== Homo sapiens CLIC4 (Chloride intracellular channel protein 4) (entries 1 to 250 of 1254) ==

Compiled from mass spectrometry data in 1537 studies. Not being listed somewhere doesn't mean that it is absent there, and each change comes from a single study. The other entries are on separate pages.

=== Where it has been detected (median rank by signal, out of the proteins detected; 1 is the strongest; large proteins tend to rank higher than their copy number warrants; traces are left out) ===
- H226 cells [rank 28 of 3100 (1 study)]
- lung microvascular endothelial cells [rank 38 of 4600 (1 study)]
- HFFF-TERT fibroblasts (Homo sapiens with human cytomegalovirus) [rank 61 of 5800 (1 study)]
- bone marrow stromal stem cells [rank 81 of 3700 (1 study)]
- pancreatic stellate cells [rank 82 of 2600 (2 studies, 60 to 100)]
- kidney tubulointerstitium [rank 140 of 6800 (1 study)]
- IMR-90 cells [rank 150 of 7500 (1 study)]
- Hs68 cells [rank 60 of 1200 (1 study)]
- MRC-5 cells [rank 110 of 3500 (3 studies, 100 to 180)]
- HCA2 fibroblasts [rank 80 of 2000 (1 study)]
- cholangiocytes [rank 160 of 7500 (1 study)]
- hTERT RPE-1 cells [rank 160 of 7100 (3 studies, 120 to 200)]
- HMEC-1 cells [rank 110 of 3300 (1 study)]
- Tig120 fibroblasts [rank 110 of 3500 (1 study)]
- hCMEC/D3 cells [rank 140 of 5500 (2 studies, 140 to 150)]
- A1847 cells [rank 130 of 4400 (1 study)]
- SGBS preadipocytes [rank 100 of 2600 (1 study)]
- meibomian gland carcinoma cells [rank 120 of 3800 (1 study)]
- HFF-1 cells (Homo sapiens with Monkeypox virus) [rank 110 of 3000 (1 study)]
- AC16 cells (Homo sapiens with Severe acute respiratory syndrome coronavirus 2) [rank 130 of 4400 (1 study)]
- myoblasts (Homo sapiens with Zika virus) [rank 120 of 3300 (1 study)]
- bone marrow mesenchymal progenitor cells [rank 120 of 3500 (1 study)]
- HFFF-TERT fibroblasts (Homo sapiens with Vaccinia virus) [rank 180 of 6900 (2 studies, 160 to 200)]
- HFFF-TERT fibroblasts [rank 180 of 6900 (2 studies, 170 to 190)]
- olfactory neuroepithelial cells [rank 120 of 2900 (1 study)]
- dental pulp stem cells [rank 150 of 4400 (1 study)]
- cardiac endothelial cells [rank 210 of 8400 (1 study)]
- stem cell-derived cardiomyocyte aggregates [rank 140 of 4000 (1 study)]
- cardiac fibroblasts [rank 130 of 3200 (2 studies)]
- myoblasts [rank 120 of 2700 (2 studies, 110 to 140)]
- MRC-5 cells (Homo sapiens with Simian adenovirus Y25 with Severe acute respiratory syndrome coronavirus 2) [rank 180 of 5900 (1 study)]
- hTERT-BJ-5ta fibroblasts [rank 110 of 2300 (1 study)]
- 1321N1 cells [rank 250 of 11000 (1 study)]
- coronary artery smooth muscle cells [rank 150 of 3600 (2 studies, 120 to 170)]
- dermal lymphatic endothelial cells [rank 170 of 4600 (1 study)]
- BJ fibroblasts [rank 120 of 2500 (1 study)]
- endothelial colony forming cells [rank 220 of 8300 (1 study)]
- NLF cells [rank 150 of 3600 (1 study)]
- kidney cortex [rank 180 of 4600 (2 studies, 130 to 220)]
- OVCAR-8 cells [rank 210 of 6000 (3 studies, 160 to 220)]
- BLM cells [rank 240 of 7700 (1 study)]
- dermal fibroblasts [rank 200 of 5300 (10 studies, middle half 170 to 310)]
- ARPE-19 cells [rank 230 of 6600 (2 studies, 210 to 250)]
- fibroblasts (Homo sapiens with human cytomegalovirus) [rank 230 of 6600 (1 study)]
- LM2 cells [rank 250 of 7400 (1 study)]
- osteoblasts [rank 240 of 7100 (1 study)]
- Ewing sarcoma cells [rank 250 of 7300 (1 study)]
- blood outgrowth endothelial cells [rank 270 of 8300 (1 study)]
- WPMY-1 cells [rank 160 of 3100 (1 study)]
- RCC4 cells [rank 240 of 6300 (1 study)]
- infrarenal aorta [rank 140 of 2300 (1 study)]
- lung endothelial cells [rank 280 of 8500 (1 study)]
- fibroblasts (Homo sapiens with Murine respirovirus) [rank 260 of 7300 (1 study)]
- placenta barrier model [rank 260 of 7000 (1 study)]
- mesenchymal stem cells [rank 220 of 4800 (4 studies, 77 to 1500)]
- bronchial epithelial cells (Homo sapiens with Severe acute respiratory syndrome coronavirus 2) [rank 230 of 5400 (1 study)]
- cartilage chondrocytes [rank 180 of 3100 (1 study)]
- liver sinusoidal endothelial cells [rank 260 of 6800 (1 study)]
- lentoid bodies [rank 300 of 8700 (1 study)]
- HFF-1 cells [rank 220 of 4700 (4 studies, 100 to 260)]
- liver endothelial cells [rank 300 of 8400 (1 study)]
- endometrial stromal cells [rank 120 of 1300 (1 study)]
- kidney endothelial cells [rank 310 of 8500 (1 study)]
- myotubes [rank 170 of 2500 (3 studies, 51 to 360)]
- skin fibroblasts [rank 220 of 4100 (9 studies, middle half 160 to 400)]
- trophoblast stem cells [rank 250 of 5200 (2 studies, 200 to 300)]
- iPS cells [rank 200 of 3400 (5 studies, 170 to 420)]
- GAMG cells [rank 290 of 7000 (2 studies, 170 to 400)]
- HUVEC [rank 270 of 6000 (7 studies, 77 to 520)]
- testicular peritubular cells [rank 170 of 2600 (2 studies, 160 to 180)]
- bronchial epithelial cells (Homo sapiens with Severe acute respiratory syndrome-related coronavirus) [rank 260 of 5400 (1 study)]
- brain endothelial cells [rank 330 of 8500 (1 study)]
- iPSC-derived myoblasts [rank 270 of 5700 (1 study)]
- urinary bladder [rank 240 of 4600 (1 study)]
- aortic endothelial cells [rank 280 of 6100 (2 studies, 260 to 300)]
- Merkel cell carcinoma xenograft tumor (Homo sapiens with Mus musculus) [rank 370 of 11000 (1 study)]
- SNU-475 cells [rank 120 of 1000 (1 study)]
- epithelial cells [rank 190 of 2900 (1 study)]
- BJ-5ta cells [rank 290 of 6400 (1 study)]
- HFF-1 cells (Homo sapiens with Human betaherpesvirus 5) [rank 260 of 5100 (1 study)]
- kidney tubular epithelial cells [rank 350 of 9200 (1 study)]
- PANC-1 and stellate cell co-culture [rank 170 of 2200 (1 study)]
- foreskin fibroblasts [rank 200 of 3000 (3 studies, 34 to 340)]
- amnion [rank 170 of 2100 (1 study)]
- menstrual blood-derived mesenchymal stem cells [rank 130 of 1300 (1 study)]
- KGN cells [rank 240 of 4100 (3 studies, 160 to 290)]
- telencephalic organoids [rank 290 of 5900 (1 study)]
- cultured breast cell line [rank 320 of 6900 (1 study)]
- DKFZ-BT66 cells [rank 290 of 5700 (1 study)]
- renal proximal tubular epithelial cells (Homo sapiens with BK polyomavirus) [rank 330 of 7500 (1 study)]
- iPSC-derived astrocytes (Homo sapiens with JC polyomavirus) [rank 330 of 7600 (1 study)]
- renal proximal tubular epithelial cells [rank 330 of 7500 (1 study)]
- HEK293 Flp-In cells [rank 350 of 8400 (1 study)]
- mammary epithelial and breast cancer cell lines [rank 250 of 4300 (1 study)]
- NBL-S cells [rank 240 of 3900 (1 study)]
- hepatic stellate cells [rank 310 of 6400 (1 study)]
- PeTa cells [rank 240 of 3700 (1 study)]
- ERα-CALUX cells [rank 270 of 4700 (1 study)]
- stem cell-derived cerebral organoids [rank 290 of 5600 (1 study)]
- U2OS cells [rank 280 of 4800 (20 studies, middle half 220 to 470)]
- brown adipocytes [rank 220 of 3100 (1 study)]
- NCI-H929 cells [rank 380 of 8500 (1 study)]
- SW1990 cells [rank 340 of 7000 (1 study)]
- retinal pigment epithelium [rank 350 of 7100 (1 study)]
- ChiPS4 cells [rank 260 of 3900 (1 study)]
- fibroblasts [rank 320 of 5700 (6 studies, 190 to 700)]
- NT2-D1 cells [rank 300 of 4800 (1 study)]
- Patu-T cells [rank 220 of 2800 (1 study)]
- synovial fibroblasts [rank 200 of 2200 (3 studies, 130 to 390)]
- cancer-associated fibroblasts [rank 350 of 6700 (2 studies, 230 to 480)]
- differentiated SH-SY5Y cells [rank 160 of 1300 (1 study)]
- coronary artery endothelial cells [rank 270 of 3900 (4 studies, 200 to 490)]
- HFE cells [rank 180 of 1700 (1 study)]
- HFFF2 cells [rank 360 of 6700 (1 study)]
- cytotrophoblast progenitor cells [rank 240 of 2900 (1 study)]
- SKOV3-IP1 cells [rank 350 of 6300 (1 study)]
- OECM-1 cells [rank 360 of 6700 (1 study)]
- podocytes [rank 230 of 2700 (2 studies, 210 to 240)]
- bone marrow mesenchymal stem cells [rank 280 of 4000 (3 studies, 36 to 620)]
- NCI-H1568 cells [rank 380 of 7200 (1 study)]
- MD55A3 cells [rank 390 of 7700 (1 study)]
- HUVEC-CS cells [rank 350 of 5900 (1 study)]
- bone marrow stromal cells [rank 250 of 2800 (2 studies, 110 to 390)]
- umbilical vein endothelial cells [rank 300 of 4100 (6 studies, 190 to 540)]
- ECRF24 cells [rank 270 of 3300 (1 study)]
- 451Lu cells [rank 290 of 4000 (1 study)]
- thoracic aorta [rank 390 of 6800 (1 study)]
- bladder cancer cell lines [rank 330 of 4900 (1 study)]
- bone marrow mesenchymal stromal cells [rank 330 of 4800 (2 studies, 290 to 370)]
- head and neck squamous cell carcinoma tumor [rank 460 of 9200 (1 study)]
- SK-MEL-147 cells [rank 430 of 8000 (1 study)]
- AC16 cells [rank 390 of 6500 (2 studies, 190 to 590)]
- mature monocyte-derived dendritic cells [rank 300 of 3800 (1 study)]
- induced hepatocytes [rank 380 of 5900 (1 study)]
- articular chondrocytes [rank 320 of 4000 (2 studies, 43 to 590)]
- HFFF-TERT fibroblasts (Homo sapiens with Human betaherpesvirus 5) [rank 430 of 7000 (2 studies, 360 to 490)]
- RPTEC/TERT1 cells [rank 290 of 3300 (2 studies, 270 to 320)]
- colon submucosa/wall [rank 280 of 3000 (1 study)]
- skeletal muscle myotubes [rank 300 of 3400 (2 studies, 220 to 380)]
- RPE1 cells [rank 280 of 3000 (6 studies, 110 to 560)]
- Hs 578T cells [rank 390 of 5600 (2 studies, 150 to 630)]
- left atrium [rank 380 of 5300 (1 study)]
- Ewing sarcoma xenograft tumors (Homo sapiens with Mus musculus) [rank 390 of 5600 (1 study)]
- endothelial cells [rank 340 of 4300 (1 study)]
- MEL202 R625G-DEG cells [rank 460 of 7900 (1 study)]
- femoral artery [rank 320 of 3600 (1 study)]
- choroid plexus organoids [rank 420 of 6300 (1 study)]
- trophectoderm-like cells [rank 490 of 8600 (1 study)]
- UPMM3 cells [rank 300 of 3200 (1 study)]
- glioblastoma tumor [rank 300 of 3100 (1 study)]
- KURAMOCHI cells [rank 390 of 5100 (1 study)]
- mature monocyte-derived dendritic cells (Homo sapiens with human herpesvirus 1) [rank 340 of 3800 (1 study)]
- monocyte-derived mature dendritic cells [rank 340 of 3900 (1 study)]
- induced pluripotent stem cells [rank 460 of 7000 (20 studies, middle half 370 to 630)]
- H9 embryonic stem cells [rank 370 of 4600 (1 study)]
- HFE145 cells [rank 270 of 2400 (1 study)]
- iPSC-derived cardiomyocyte differentiation culture [rank 370 of 4400 (1 study)]
- SK-N-SH cells (Homo sapiens with West Nile virus) [rank 320 of 3200 (1 study)]
- iPSC-derived endothelial cells [rank 460 of 6700 (1 study)]
- NT2 cells [rank 440 of 6100 (2 studies, 310 to 580)]
- MDA-MB-468 cells [rank 450 of 6200 (4 studies, 280 to 850)]
- brain microvascular endothelial cells [rank 400 of 4900 (5 studies, 130 to 430)]
- A375 cells [rank 430 of 5600 (16 studies, middle half 350 to 630)]
- MDA-MB-231-LM2 cells [rank 430 of 5600 (1 study)]
- SaOS-2 cells [rank 420 of 5400 (2 studies, 280 to 560)]
- U-87 MG cells [rank 420 of 5200 (4 studies, 200 to 840)]
- kidney [rank 300 of 2700 (10 studies, middle half 210 to 370)]
- NCI-H1650 cells [rank 340 of 3300 (1 study)]
- A673 cells [rank 450 of 5900 (2 studies, 360 to 550)]
- neural stem cell spheroids [rank 300 of 2600 (1 study)]
- monocyte-derived mature dendritic cells (Homo sapiens with Human alphaherpesvirus 1) [rank 370 of 3900 (1 study)]
- A431 cells [rank 470 of 6200 (4 studies, 330 to 1900)]
- neural progenitor cells [rank 450 of 5700 (5 studies, 440 to 960)]
- iPSC-derived retinal pigment epithelium [rank 520 of 7600 (1 study)]
- ACH-3P cells [rank 310 of 2600 (1 study)]
- LPS141 cells [rank 490 of 6600 (1 study)]
- neural stem cells [rank 550 of 8400 (2 studies, 290 to 820)]
- HPNE cells [rank 420 of 4900 (1 study)]
- U251 cells [rank 450 of 5400 (3 studies, 290 to 610)]
- mitral valve [rank 260 of 1900 (2 studies, 210 to 320)]
- T24 cells [rank 400 of 4400 (4 studies, 210 to 570)]
- iPSC-derived cardiomyocytes [rank 420 of 4600 (8 studies, middle half 260 to 610)]
- aortic valve [rank 380 of 3800 (1 study)]
- SK-N-SH cells (Homo sapiens with Japanese encephalitis virus) [rank 350 of 3200 (1 study)]
- double-positive cells [rank 470 of 5800 (1 study)]
- SNU-387 cells [rank 490 of 6300 (2 studies, 370 to 600)]
- DKFZ-BT40 cells [rank 460 of 5600 (1 study)]
- adipose-derived stem cells [rank 340 of 3100 (1 study)]
- WM239A cells [rank 520 of 7200 (1 study)]
- trophectoderm stem cells [rank 340 of 3000 (1 study)]
- internal thoracic artery endothelial cells [rank 340 of 3000 (1 study)]
- cardiac organoids [rank 450 of 5200 (2 studies, 400 to 500)]
- QH cells [rank 370 of 3500 (1 study)]
- iPSC-derived cardiac cells [rank 520 of 6800 (1 study)]
- mature monocyte-derived dendritic cells (Homo sapiens with human herpesvirus 2) [rank 390 of 3800 (1 study)]
- monocyte-derived mature dendritic cells (Homo sapiens with Human alphaherpesvirus 2) [rank 400 of 3900 (1 study)]
- NCH82 cells [rank 330 of 2600 (1 study)]
- SK-N-SH cells [rank 370 of 3300 (1 study)]
- WI-38 cells [rank 320 of 2500 (1 study)]
- right ventricle myocardium [rank 330 of 2600 (1 study)]
- OMM2.5 cells [rank 380 of 3400 (1 study)]
- left ventricle [rank 460 of 5000 (5 studies, 360 to 770)]
- astrocytes [rank 420 of 4000 (3 studies, 410 to 560)]
- fibroblastic foci [rank 290 of 2000 (2 studies, 260 to 330)]
- H4 cells [rank 470 of 5100 (1 study)]
- MFM223 and MDA-MB-231 cells [rank 550 of 6900 (1 study)]
- platelets [rank 370 of 3100 (7 studies, 200 to 920)]
- right atrium [rank 490 of 5200 (2 studies, 460 to 510)]
- urothelial cells [rank 580 of 7500 (1 study)]
- HGEK-16 gingival keratinocytes (Homo sapiens with Aggregatibacter actinomycetemcomitans) [rank 390 of 3300 (1 study)]
- Panc-1 cells [rank 510 of 5600 (8 studies, middle half 440 to 890)]
- urothelial cells (Homo sapiens with BK polyomavirus) [rank 590 of 7500 (1 study)]
- aortic smooth muscle cells [rank 490 of 5300 (1 study)]
- blood platelets [rank 350 of 2600 (4 studies, 260 to 430)]
- 2-cell embryo [rank 540 of 6100 (1 study)]
- MKL-1 cells (Homo sapiens with Merkel cell polyomavirus) [rank 430 of 3900 (1 study)]
- A375R cells [rank 520 of 5600 (1 study)]
- SUM159PT cells [rank 510 of 5600 (6 studies, 380 to 920)]
- glomeruli [rank 430 of 3800 (2 studies, 390 to 470)]
- blastocyst [rank 530 of 5800 (1 study)]
- Caki-1 cells [rank 330 of 2200 (3 studies, 180 to 730)]
- LX-2 cells [rank 610 of 7300 (2 studies, 230 to 990)]
- HMC3 cells [rank 640 of 8100 (2 studies, 200 to 1100)]
- hESC-derived organoids [rank 610 of 7200 (1 study)]
- SK-N-SH cells (Homo sapiens with Severe acute respiratory syndrome coronavirus 2) [rank 490 of 4600 (1 study)]
- pancreatic tumor [rank 510 of 5100 (4 studies, 340 to 730)]
- SK-N-BE(2)-C cells [rank 490 of 4700 (1 study)]
- JHOC-5 cells [rank 600 of 6900 (2 studies, 510 to 690)]
- HD-MB03 cells [rank 480 of 4300 (2 studies, 210 to 740)]
- HSMM-C3 cells [rank 470 of 4100 (1 study)]
- kidney tubules [rank 510 of 5000 (1 study)]
- Flp-In 293 cells [rank 640 of 7700 (1 study)]
- premotor cortex [rank 440 of 3700 (1 study)]
- iPSC-derived astrocytes [rank 600 of 6800 (4 studies, 260 to 700)]
- left ventricle myocardium [rank 380 of 2700 (3 studies, 330 to 830)]
- pancreatic ductal adenocarcinoma xenograft (Homo sapiens with Mus musculus) [rank 390 of 2800 (1 study)]
- pluripotent stem cell-derived neurons [rank 470 of 4100 (1 study)]
- HPAC cells [rank 360 of 2400 (3 studies, 310 to 610)]
- dermal microvascular endothelial cells [rank 610 of 6700 (2 studies, 490 to 730)]
- 1BR3-hTERT cells [rank 640 of 7400 (1 study)]
- germinal vesicle oocytes [rank 580 of 6000 (1 study)]
- microglia [rank 640 of 7200 (1 study)]
- UMRC-2 cells [rank 370 of 2400 (1 study)]
- PC-3 cells [rank 580 of 5800 (10 studies, middle half 400 to 900)]
- BxPC-3 cells [rank 440 of 3300 (3 studies, 440 to 1200)]
- naive pluripotent stem cells [rank 500 of 4300 (1 study)]
- frontal lobe [rank 410 of 3000 (1 study)]
- Huh-7 Lunet cells [rank 400 of 2700 (1 study)]
- HT-1080 cells [rank 550 of 5000 (5 studies, 370 to 640)]
- DAOY cells [rank 600 of 5900 (2 studies, 520 to 680)]